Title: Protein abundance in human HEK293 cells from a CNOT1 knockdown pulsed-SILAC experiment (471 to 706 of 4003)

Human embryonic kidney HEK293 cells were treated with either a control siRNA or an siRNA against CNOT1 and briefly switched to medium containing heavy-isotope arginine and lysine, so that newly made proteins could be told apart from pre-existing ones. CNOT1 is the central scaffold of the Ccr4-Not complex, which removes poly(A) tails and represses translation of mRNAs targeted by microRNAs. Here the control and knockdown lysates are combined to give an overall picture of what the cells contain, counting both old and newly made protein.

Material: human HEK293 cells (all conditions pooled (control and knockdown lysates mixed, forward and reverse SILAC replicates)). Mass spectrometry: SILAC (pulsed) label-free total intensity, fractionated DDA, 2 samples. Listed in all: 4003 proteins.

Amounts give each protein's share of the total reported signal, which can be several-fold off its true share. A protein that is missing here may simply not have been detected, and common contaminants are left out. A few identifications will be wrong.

* Proteasome subunit beta type-2 (PSMB2) [P49721]  0.043%
* Thioredoxin-like protein 1 (TXNL1) [O43396]  0.043%
* Eukaryotic peptide chain release factor subunit 1 (ETF1) [P62495]  0.043%
* Heterogeneous nuclear ribonucleoprotein D0 (HNRNPD) [Q14103]  0.043%
* Sodium/potassium-transporting ATPase subunit beta-3 (ATP1B3) [P54709]  0.042%
* General transcription factor II-I (GTF2I) [P78347]  0.042%
* V-type proton ATPase subunit B, brain isoform (ATP6V1B2) [P21281]  0.042%
* Small ribosomal subunit protein uS4 (RPS9) [P46781]  0.042%
* Histone-binding protein RBBP4 (RBBP4) [Q09028]  0.042%
* Scaffold attachment factor B1 (SAFB) [Q15424]  0.042%
* Large ribosomal subunit protein uL16 (RPL10/RPL10L) [P27635]  0.042%
* Programmed cell death protein 5 (PDCD5) [O14737]  0.042%
* Vigilin (HDLBP) [Q00341]  0.041%
* High mobility group protein B3 (HMGB3) [O15347]  0.041%
* Small acidic protein (SMAP) [O00193]  0.041%
* Splicing factor 3A subunit 3 (SF3A3) [Q12874]  0.041%
* DNA polymerase epsilon subunit 3 (POLE3) [Q9NRF9]  0.041%
* Multifunctional protein CAD (CAD) [P27708]  0.041%
* Tubulin-folding cofactor B (TBCB) [Q99426]  0.041%
* Acetyl-CoA acetyltransferase, mitochondrial (ACAT1) [P24752]  0.041%
* Large ribosomal subunit protein eL42 (RPL36A) [P83881]  0.041%
* Aldo-keto reductase family 1 member B1 (AKR1B1) [P15121]  0.041%
* Peptidyl-prolyl cis-trans isomerase NIMA-interacting 1 (PIN1) [Q13526]  0.04%
* BAG family molecular chaperone regulator 3 (BAG3) [O95817]  0.04%
* Heterogeneous nuclear ribonucleoprotein U-like protein 1 (HNRNPUL1) [Q9BUJ2]  0.04%
* Ubiquitin-associated protein 2 (UBAP2) [Q5T6F2]  0.04%
* Succinate dehydrogenase [ubiquinone] flavoprotein subunit, mitochondrial (SDHA) [P31040]  0.04%
* Eukaryotic translation initiation factor 4E (EIF4E) [P06730]  0.04%
* Apoptosis-inducing factor 1, mitochondrial (AIFM1) [O95831]  0.04%
* Protein arginine N-methyltransferase 5 (PRMT5) [O14744]  0.04%
* Charged multivesicular body protein 4b (CHMP4B) [Q9H444]  0.04%
* Thioredoxin domain-containing protein 5 (TXNDC5) [Q8NBS9]  0.04%
* Pseudouridylate synthase 7 homolog (PUS7) [Q96PZ0]  0.04%
* Septin-11 (SEPTIN11) [Q9NVA2]  0.04%
* YTH domain-containing family protein 2 (YTHDF2) [Q9Y5A9]  0.04%
* Tubulin beta-4B chain (TUBB4B/TUBB4A) [P68371]  0.04%
* Perilipin-3 (PLIN3) [O60664]  0.04%
* Proteasome subunit beta type-1 (PSMB1) [P20618]  0.04%
* ATP-dependent 6-phosphofructokinase, muscle type (PFKM) [P08237]  0.04%
* Glycine--tRNA ligase (GARS1) [P41250]  0.039%
* Adenine phosphoribosyltransferase (APRT) [P07741]  0.039%
* Nuclear pore complex protein Nup153 (NUP153) [P49790]  0.039%
* Structural maintenance of chromosomes protein 1A (SMC1A) [Q14683]  0.039%
* Proteasome subunit beta type-6 (PSMB6) [P28072]  0.039%
* RRP15-like protein (RRP15) [Q9Y3B9]  0.039%
* Vimentin (VIM) [P08670]  0.039%
* Transcriptional repressor p66-beta (GATAD2B) [Q8WXI9]  0.039%
* Proteasome activator complex subunit 1 (PSME1) [Q06323]  0.039%
* Ras-related protein Rab-14 (RAB14) [P61106]  0.038%
* Tubulin-specific chaperone A (TBCA) [O75347]  0.038%
* Leucine-rich repeat flightless-interacting protein 1 (LRRFIP1) [Q32MZ4]  0.038%
* Cyclin-dependent kinase 1 (CDK1) [P06493]  0.038%
* Peroxiredoxin-4 (PRDX4) [Q13162]  0.038%
* Moesin (MSN) [P26038]  0.038%
* S-adenosylmethionine synthase isoform type-2 (MAT2A) [P31153]  0.038%
* Insulin receptor substrate 2 (IRS2) [Q9Y4H2]  0.038%
* Elongin-B (ELOB) [Q15370]  0.038%
* Cleavage and polyadenylation specificity factor subunit 5 (NUDT21) [O43809]  0.038%
* Sorting nexin-3 (SNX3) [O60493]  0.038%
* Nucleolar RNA helicase 2 (DDX21) [Q9NR30]  0.038%
* Translin (TSN) [Q15631]  0.038%
* Glutamate dehydrogenase 1, mitochondrial (GLUD1/GLUD2) [P00367]  0.038%
* Mitochondrial import inner membrane translocase subunit Tim8 B (TIMM8B) [Q9Y5J9]  0.038%
* Protein S100-A11 (S100A11) [P31949]  0.037%
* 4-trimethylaminobutyraldehyde dehydrogenase (ALDH9A1) [P49189]  0.037%
* BTB/POZ domain-containing protein KCTD12 (KCTD12) [Q96CX2]  0.037%
* Serine/threonine-protein kinase WNK1 (WNK1) [Q9H4A3]  0.037%
* Tropomodulin-3 (TMOD3) [Q9NYL9]  0.037%
* Lamin-B1 (LMNB1) [P20700]  0.037%
* Porphobilinogen deaminase (HMBS) [P08397]  0.037%
* Cell division cycle and apoptosis regulator protein 1 (CCAR1) [Q8IX12]  0.037%
* Ran-binding protein 3 (RANBP3) [Q9H6Z4]  0.037%
* Glyoxalase domain-containing protein 4 (GLOD4) [Q9HC38]  0.037%
* Secretory carrier-associated membrane protein 3 (SCAMP3) [O14828]  0.037%
* Heterogeneous nuclear ribonucleoprotein A0 (HNRNPA0) [Q13151]  0.036%
* Small nuclear ribonucleoprotein Sm D3 (SNRPD3) [P62318]  0.036%
* Ornithine aminotransferase, mitochondrial (OAT) [P04181]  0.036%
* Basigin (BSG) [P35613]  0.036%
* S-phase kinase-associated protein 1 (SKP1) [P63208]  0.036%
* Succinate dehydrogenase [ubiquinone] iron-sulfur subunit, mitochondrial (SDHB) [P21912]  0.036%
* Stomatin-like protein 2, mitochondrial (STOML2) [Q9UJZ1]  0.036%
* Splicing factor 3B subunit 5 (SF3B5) [Q9BWJ5]  0.036%
* Amidophosphoribosyltransferase (PPAT) [Q06203]  0.036%
* Thyroid hormone receptor-associated protein 3 (THRAP3) [Q9Y2W1]  0.036%
* PHD finger-like domain-containing protein 5A (PHF5A) [Q7RTV0]  0.035%
* Protein 4.1 (EPB41) [P11171]  0.035%
* Anamorsin (CIAPIN1) [Q6FI81]  0.035%
* Polymerase delta-interacting protein 3 (POLDIP3) [Q9BY77]  0.035%
* A-kinase anchor protein 1, mitochondrial (AKAP1) [Q92667]  0.035%
* General vesicular transport factor p115 (USO1) [O60763]  0.035%
* cAMP-dependent protein kinase type II-alpha regulatory subunit (PRKAR2A) [P13861]  0.035%
* Small ribosomal subunit protein uS19 (RPS15) [P62841]  0.035%
* Tumor protein D52 (TPD52) [P55327]  0.035%
* Hydroxyacyl-coenzyme A dehydrogenase, mitochondrial (HADH) [Q16836]  0.035%
* GRB10-interacting GYF protein 2 (GIGYF2) [Q6Y7W6]  0.035%
* Anillin (ANLN) [Q9NQW6]  0.035%
* DnaJ homolog subfamily A member 1 (DNAJA1) [P31689]  0.034%
* Adenylosuccinate lyase (ADSL) [P30566]  0.034%
* COP9 signalosome complex subunit 1 (GPS1) [Q13098]  0.034%
* Synaptic vesicle membrane protein VAT-1 homolog (VAT1) [Q99536]  0.034%
* Clathrin light chain A (CLTA) [P09496]  0.034%
* DNA-dependent protein kinase catalytic subunit (PRKDC) [P78527]  0.034%
* Cyclin-dependent kinase inhibitor 2A (CDKN2A) [P42771]  0.034%
* DNA mismatch repair protein Msh6 (MSH6) [P52701]  0.034%
* ATP synthase peripheral stalk subunit b, mitochondrial (ATP5PB) [P24539]  0.034%
* 28 kDa heat- and acid-stable phosphoprotein (PDAP1) [Q13442]  0.034%
* Electron transfer flavoprotein subunit beta (ETFB) [P38117]  0.034%
* 26S proteasome regulatory subunit 6B (PSMC4) [P43686]  0.034%
* Prefoldin subunit 6 (PFDN6) [O15212]  0.034%
* Exosome complex component MTR3 (EXOSC6) [Q5RKV6]  0.034%
* Lamina-associated polypeptide 2, isoform alpha (TMPO) [P42166]  0.034%
* Methionine--tRNA ligase, cytoplasmic (MARS1) [P56192]  0.034%
* Membrane-associated progesterone receptor component 1 (PGRMC1) [O00264]  0.034%
* Transcription elongation factor A protein 1 (TCEA1) [P23193]  0.034%
* Eukaryotic translation initiation factor 3 subunit M (EIF3M) [Q7L2H7]  0.033%
* Tubulin-specific chaperone E (TBCE) [Q15813]  0.033%
* NADH dehydrogenase [ubiquinone] 1 alpha subcomplex assembly factor 2 (NDUFAF2) [Q8N183]  0.033%
* Cofilin-2 (CFL2) [Q9Y281]  0.033%
* DNA replication licensing factor MCM3 (MCM3) [P25205]  0.033%
* Protein transport protein Sec16A (SEC16A) [O15027]  0.033%
* Cyclin-dependent kinase 4 (CDK4) [P11802]  0.033%
* Cell growth-regulating nucleolar protein (LYAR) [Q9NX58]  0.033%
* Elongation factor 1-delta (EEF1D) [P29692]  0.033%
* 26S proteasome non-ATPase regulatory subunit 9 (PSMD9) [O00233]  0.033%
* Peptidyl-prolyl cis-trans isomerase F, mitochondrial (PPIF) [P30405]  0.033%
* Large ribosomal subunit protein eL43 (RPL37A) [P61513]  0.033%
* ATP-binding cassette sub-family F member 1 (ABCF1) [Q8NE71]  0.033%
* Gamma-taxilin (TXLNG) [Q9NUQ3]  0.032%
* Ankyrin repeat domain-containing protein 17 (ANKRD17) [O75179]  0.032%
* CAP-Gly domain-containing linker protein 1 (CLIP1) [P30622]  0.032%
* Proteasome subunit alpha type-3 (PSMA3) [P25788]  0.032%
* Zinc finger protein ZPR1 (ZPR1) [O75312]  0.032%
* Calumenin (CALU) [O43852]  0.032%
* Integrin beta-1 (ITGB1) [P05556]  0.032%
* YTH domain-containing family protein 3 (YTHDF3) [Q7Z739]  0.032%
* Band 4.1-like protein 3 (EPB41L3) [Q9Y2J2]  0.032%
* DnaJ homolog subfamily A member 2 (DNAJA2) [O60884]  0.032%
* Cytoskeleton-associated protein 4 (CKAP4) [Q07065]  0.032%
* Signal peptidase complex subunit 2 (SPCS2) [Q15005]  0.032%
* Myosin-10 (MYH10) [P35580]  0.031%
* Glutathione S-transferase omega-1 (GSTO1) [P78417]  0.031%
* Centrosomal protein 43 (CEP43) [O95684]  0.031%
* Enhancer of mRNA-decapping protein 4 (EDC4) [Q6P2E9]  0.031%
* Gephyrin (GPHN) [Q9NQX3]  0.031%
* Dynactin subunit 1 (DCTN1) [Q14203]  0.031%
* Nucleobindin-1 (NUCB1) [Q02818]  0.031%
* Serine/arginine-rich splicing factor 7 (SRSF7) [Q16629]  0.031%
* Eukaryotic translation elongation factor 1 epsilon-1 (EEF1E1) [O43324]  0.031%
* Death-inducer obliterator 1 (DIDO1) [Q9BTC0]  0.031%
* Coronin-1C (CORO1C) [Q9ULV4]  0.031%
* NADH dehydrogenase [ubiquinone] flavoprotein 3, mitochondrial (NDUFV3) [P56181]  0.031%
* Aminoacyl tRNA synthase complex-interacting multifunctional protein 1 (AIMP1) [Q12904]  0.031%
* Paraspeckle component 1 (PSPC1) [Q8WXF1]  0.031%
* Protein-L-isoaspartate(D-aspartate) O-methyltransferase (PCMT1) [P22061]  0.031%
* OCIA domain-containing protein 1 (OCIAD1) [Q9NX40]  0.031%
* Vacuolar protein sorting-associated protein VTA1 homolog (VTA1) [Q9NP79]  0.031%
* Mitochondrial import receptor subunit TOM34 (TOMM34) [Q15785]  0.03%
* V-type proton ATPase subunit G 1 (ATP6V1G1) [O75348]  0.03%
* Proteasome subunit beta type-7 (PSMB7) [Q99436]  0.03%
* CDGSH iron-sulfur domain-containing protein 2 (CISD2) [Q8N5K1]  0.03%
* GTPase-activating protein and VPS9 domain-containing protein 1 (GAPVD1) [Q14C86]  0.03%
* Obg-like ATPase 1 (OLA1) [Q9NTK5]  0.03%
* Splicing factor 45 (RBM17) [Q96I25]  0.03%
* Ragulator complex protein LAMTOR1 (LAMTOR1) [Q6IAA8]  0.03%
* Alcohol dehydrogenase class-3 (ADH5) [P11766]  0.03%
* Ubiquitin-like protein 7 (UBL7) [Q96S82]  0.03%, detected in 1 of 2
* Prefoldin subunit 5 (PFDN5) [Q99471]  0.03%
* Leucine-rich PPR motif-containing protein, mitochondrial (LRPPRC) [P42704]  0.03%
* ADP/ATP translocase 2 (SLC25A5) [P05141]  0.03%
* 26S proteasome regulatory subunit 6A (PSMC3) [P17980]  0.03%
* E3 ubiquitin-protein ligase HUWE1 (HUWE1) [Q7Z6Z7]  0.03%
* ADP/ATP translocase 3 (SLC25A6) [P12236]  0.03%
* SWI/SNF complex subunit SMARCC1 (SMARCC1) [Q92922]  0.03%
* Far upstream element-binding protein 3 (FUBP3) [Q96I24]  0.03%
* Leucine-rich repeat-containing protein 47 (LRRC47) [Q8N1G4]  0.03%
* Mitochondrial import receptor subunit TOM70 (TOMM70) [O94826]  0.029%
* Phosphopentomutase (PGM2) [Q96G03]  0.029%
* Annexin A1 (ANXA1) [P04083]  0.029%
* Serrate RNA effector molecule homolog (SRRT) [Q9BXP5]  0.029%
* Protein phosphatase 1 regulatory subunit 14B (PPP1R14B) [Q96C90]  0.029%
* Polyadenylate-binding protein 2 (PABPN1) [Q86U42]  0.029%
* Nuclear mitotic apparatus protein 1 (NUMA1) [Q14980]  0.029%
* Proteasome activator complex subunit 2 (PSME2) [Q9UL46]  0.029%
* RNA polymerase-associated protein RTF1 homolog (RTF1) [Q92541]  0.029%
* Arginine--tRNA ligase, cytoplasmic (RARS1) [P54136]  0.029%
* Eukaryotic translation initiation factor 2A (EIF2A) [Q9BY44]  0.029%
* Vesicle-fusing ATPase (NSF) [P46459]  0.029%
* Ubiquitin-conjugating enzyme E2 C (UBE2C) [O00762]  0.029%
* Splicing factor 3B subunit 3 (SF3B3) [Q15393]  0.029%
* Transforming acidic coiled-coil-containing protein 3 (TACC3) [Q9Y6A5]  0.029%
* Gamma-tubulin complex component 3 (TUBGCP3) [Q96CW5]  0.029%, detected in 1 of 2
* Protein FAM162A (FAM162A) [Q96A26]  0.029%
* Survival of motor neuron-related-splicing factor 30 (SMNDC1) [O75940]  0.029%
* Coiled-coil domain-containing protein 86 (CCDC86) [Q9H6F5]  0.029%
* Zinc finger CCCH-type antiviral protein 1 (ZC3HAV1) [Q7Z2W4]  0.029%
* U2 small nuclear ribonucleoprotein B'' (SNRPB2) [P08579]  0.029%
* Ubiquitin-ribosomal protein eS31 fusion protein (RPS27A/UBC) [P62979]  0.029%
* Septin-9 (SEPTIN9) [Q9UHD8]  0.028%
* E3 ubiquitin-protein ligase HECTD1 (HECTD1) [Q9ULT8]  0.028%
* V-type proton ATPase subunit E 1 (ATP6V1E1) [P36543]  0.028%
* ATP-dependent RNA helicase DDX1 (DDX1) [Q92499]  0.028%
* Chromobox protein homolog 3 (CBX3) [Q13185]  0.028%
* Coiled-coil-helix-coiled-coil-helix domain-containing protein 2 (CHCHD2/CHCHD2P9) [Q9Y6H1]  0.028%
* SR-related and CTD-associated factor 4 (SCAF4) [O95104]  0.028%
* Thioredoxin domain-containing protein 17 (TXNDC17) [Q9BRA2]  0.028%
* Serine/threonine-protein phosphatase 5 (PPP5C) [P53041]  0.028%
* Serine/arginine-rich splicing factor 1 (SRSF1) [Q07955]  0.028%
* Eukaryotic translation initiation factor 3 subunit J (EIF3J) [O75822]  0.028%
* RNA-binding protein 25 (RBM25) [P49756]  0.028%
* BAG family molecular chaperone regulator 2 (BAG2) [O95816]  0.028%
* Adenosine kinase (ADK) [P55263]  0.028%
* Ubiquitin-conjugating enzyme E2 variant 2 (UBE2V2) [Q15819]  0.028%
* Sister chromatid cohesion protein PDS5 homolog A (PDS5A) [Q29RF7]  0.028%
* Synaptosomal-associated protein 23 (SNAP23) [O00161]  0.028%
* Copper chaperone for superoxide dismutase (CCS) [O14618]  0.028%
* DNA replication licensing factor MCM4 (MCM4) [P33991]  0.028%
* Structural maintenance of chromosomes protein 2 (SMC2) [O95347]  0.028%
* Ataxin-2 (ATXN2) [Q99700]  0.028%
* Protein transport protein Sec31A (SEC31A) [O94979]  0.028%
* Proline-rich protein PRCC (PRCC) [Q92733]  0.027%
* Adipose-secreted signaling protein (ADISSP) [Q9GZN8]  0.027%
* Hypoxanthine-guanine phosphoribosyltransferase (HPRT1) [P00492]  0.027%
* Putative RNA-binding protein Luc7-like 2 (LUC7L2/FMC1) [Q9Y383]  0.027%
* Ras GTPase-activating-like protein IQGAP1 (IQGAP1) [P46940]  0.027%
* Large ribosomal subunit protein mL53 (MRPL53) [Q96EL3]  0.027%
* Golgi reassembly-stacking protein 2 (GORASP2) [Q9H8Y8]  0.027%
* Aspartate aminotransferase, cytoplasmic (GOT1) [P17174]  0.027%
* Methylthioribose-1-phosphate isomerase (MRI1) [Q9BV20]  0.027%
* Zinc finger protein 787 (ZNF787) [Q6DD87]  0.027%
* Enhancer of mRNA-decapping protein 3 (EDC3) [Q96F86]  0.026%
* Trifunctional enzyme subunit alpha, mitochondrial (HADHA) [P40939]  0.026%
* Ubiquitin carboxyl-terminal hydrolase 5 (USP5) [P45974]  0.026%
* Cyclin-A2 (CCNA2) [P20248]  0.026%
* Adenosine 5'-monophosphoramidase HINT1 (HINT1) [P49773]  0.026%
* Mini-chromosome maintenance complex-binding protein (MCMBP) [Q9BTE3]  0.026%
* Endophilin-A2 (SH3GL1) [Q99961]  0.026%